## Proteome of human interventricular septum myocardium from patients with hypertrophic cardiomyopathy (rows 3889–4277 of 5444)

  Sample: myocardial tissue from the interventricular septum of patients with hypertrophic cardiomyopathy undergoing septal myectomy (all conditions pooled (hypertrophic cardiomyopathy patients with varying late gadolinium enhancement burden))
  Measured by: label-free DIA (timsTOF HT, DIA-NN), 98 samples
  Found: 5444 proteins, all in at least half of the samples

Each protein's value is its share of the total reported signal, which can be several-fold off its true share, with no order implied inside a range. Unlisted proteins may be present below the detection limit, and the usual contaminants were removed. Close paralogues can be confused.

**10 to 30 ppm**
  IGL c1605_light_IGKV3-15_IGKJ2 (A0A5C2G0Z7)
  IGL c319_light_IGKV3D-20_IGKJ5 (A0A5C2GFZ1)
  IG c837_light_IGKV1-39_IGKJ2 (A0A5C2GJR5)
  IG c148_heavy_IGHV3-7_IGHD3-3_IGHJ6 (A0A5C2GLU3)
  Rheumatoid factor RF-IP12 (A2J1M8)
  ABCD1
  ACP6
  ADAR
  ADCY6
  ADGRL2
  ADPRH
  AGO3
  AIDA
  AIF1L
  AKAP6
  AMPH
  ANKH
  ARFGAP1
  ARHGAP10
  ASCC2
  ATG5
  ATP1B2
  ATP6AP2
  ATP6V1D
  ATXN2L
  C12orf57
  C19orf25
  CAPG
  CCDC91
  CD109
  CD82
  CHD8
  CHN1
  CIAO1
  CNPY3
  CPEB4
  CROCC
  CRTAC1
  CSTF2
  DAP
  DDX23
  DENND10
  DERL1
  DGAT1
  DPY19L1
  DPY30
  DTD1
  DYNLT3
  EGFL7
  EIF2B5
  FASTKD1
  FBXL8
  FKBP14
  FMO4
  FRZB
  GALNT17
  GALNT9
  GAS6
  GATD1
  GGCX
  GJA3
  GNAQ
  GNB4
  GNPDA2
  GOLGA1
  GRK2
  GSDMD
  HBG1
  HDGFL2
  HMGB3
  HNRNPA0
  HOMER2
  HOOK3
  HTATIP2
  HYPK
  IFI16
  IFIT3
  IFITM3
  IGSF8
  ILKAP
  INF2
  JAM2
  JPT2
  KBTBD11
  KLKB1
  L3HYPDH
  LAGE3
  LAMC3
  LIMD1
  LSM12
  MARCKSL1
  MARS2
  MELTF
  MIOS
  MLF1
  MPP1
  MPP7
  MX1
  MYCT1
  NAGA
  NCBP2AS2
  NCDN
  NCK2
  NEGR1
  NEU3
  NMNAT1
  NPPB
  NQO1
  NSUN4
  NUBP1
  NUDT5
  NUP43
  NUP88
  OGT
  OXLD1
  PAWR
  PC
  PDIA5
  PDPK1
  PIGK
  PIK3R1
  PIP5K1C
  PKN1
  PNPLA6
  POLR2L
  POMGNT2
  PRP4K
  PSMB8
  PTPMT1
  PTX3
  QSOX1
  QTRT1
  RABAC1
  RALGAPB
  RBFOX2
  RBM12
  RBM4
  RCN2
  RINT1
  RMND1
  RNF20
  RNF31
  RNMT
  RPE
  SCFD2
  SDF4
  SERINC5
  SF3B6
  SH3D19
  SLAIN2
  SLC12A4
  SLC25A30
  SLPI
  SMAP
  SMARCA5
  SMARCB1
  SP100
  SPAG7
  SPART
  STARD7
  STX16
  SUMF2
  SUPT16H
  SYNE3
  TAMM41
  TAPT1
  TEX2
  TMEM87A
  TNNT1
  TRAPPC11
  TRIM32
  TRUB1
  TUBGCP2
  TXNDC15
  USP10
  V1-22
  VMA22
  VPS26C
  VPS33B
  VPS39
  VPS51
  WASL
  WNK1
  XPR1
  ZNF207
  ZNF512

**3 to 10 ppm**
  IGL c1225_light_IGKV3-20_IGKJ2 (A0A5C2FUJ2)
  IGL c620_light_IGLV1-44_IGLJ3 (A0A5C2FWX2)
  IGL c3905_light_IGLV1-44_IGLJ3 (A0A5C2G8E5)
  IG c1345_light_IGKV1-5_IGKJ1 (A0A5C2GUY4)
  IG c980_light_IGLV2-14_IGLJ3 (A0A5C2GYZ9)
  Immunglobulin heavy chain variable region (A0A7T0LND4)
  ABCC9
  ABCF3
  ABHD5
  ADA
  ADAMTS1
  ADGRE5
  AHCTF1
  ANAPC1
  ANPEP
  AP1S2
  ARHGEF12
  ARMC8
  ARMCX3
  ATG4B
  ATP2B1
  ATP2C1
  ATP6V1H
  AVEN
  AZU1
  Phosphoglycerate kinase (B4DHM5)
  ATP synthase subunit gamma (B4DL14)
  BSDC1
  C1orf50
  C3orf33
  CAB39L
  CAPN7
  CASKIN2
  CC2D1A
  CCDC25
  CCZ1B/CCZ1
  CD300LG
  CD5L
  CDK5
  CDKN2C
  CEP170
  CERS4
  CFP
  CHD4
  CHDH
  CHRAC1
  CIAO2A
  CIAO3
  CMPK2
  COG2
  COG7
  COPG2
  COX16
  CSNK1G1
  CTF1
  DING protein p38 (D7RXV9)
  DDHD2
  DDX18
  DENND4C
  DERA
  DHX32
  DNASE2
  DOCK7
  DOCK9
  DVL3
  EFR3A
  EPB41L3
  ERBIN
  ERLIN1
  EVL
  F10
  NF110b (F4ZW66)
  FAM234A
  FBXO30
  FERMT3
  FHL3
  FKBP10
  FNBP1L
  FUCA1
  FYTTD1
  GALNT16
  GAS7
  GBA2
  GEMIN5
  GIT1
  GLB1
  GSK3A
  GTPBP1
  HECTD3
  HMGCS2
  HSPA14
  ICA1
  IFIT5
  IGFBP2
  IGHV3-20
  IGKV1-17
  IGKV2D-24/IGKV2-24
  IKBIP
  IPO11
  IRF2BP2
  IRF6
  ITGA9
  ITGAM
  JCAD
  JMJD7
  KCMF1
  LPIN1
  LTBP3
  LUC7L3
  MAPK8IP3
  METTL17
  MIEF2
  MNDA
  MRPL32
  MRPL57
  MTARC1
  MTREX
  MXRA5
  MYO9B
  NCBP1
  NEMF
  NEU1
  NGFR
  NME6
  NOS3
  NT5DC2
  NTAQ1
  NUP214
  NUP35
  OSBPL8
  P4HA2
  PAPLN
  PARP9
  PELP1
  PICK1
  PKP4
  POLG
  POLR2C
  POLR2J/POLR2J3
  POMGNT1
  PPFIA1
  PPIC
  PPP1R14A
  PPP6R1
  PRPF31
  PRPF4
  PRR33
  PRTN3
  PTK7
  PUS1
  RAP1GDS1
  RBMS1
  RCC1L
  REEP6
  RETSAT
  RMDN3
  RWDD1
  SARM1
  SDC4
  SELENOF
  SEPTIN4
  SERPINA5
  SERPINA7
  SGPL1
  SHC1
  SIRPA
  SLC25A23
  SLC25A52
  SLC35B2
  SLC3A2
  SLC4A4
  SLC9A6
  SNRPF
  SNX15
  SNX17
  SPTA1
  SRPK2
  SRPX2
  STRIP1
  SYNC
  TAB1
  TANC2
  TAOK1
  TAPBPL
  TBC1D22A
  TBC1D23
  THBD
  THUMPD1
  TMEM231
  TMEM47
  TP53RK
  TRIAP1
  TRIM21
  TRIM3
  TRIP12
  TRIR
  UAP1L1
  VPS52
  WASH6P
  WBP11
  WDR45B
  WDR5
  WNK2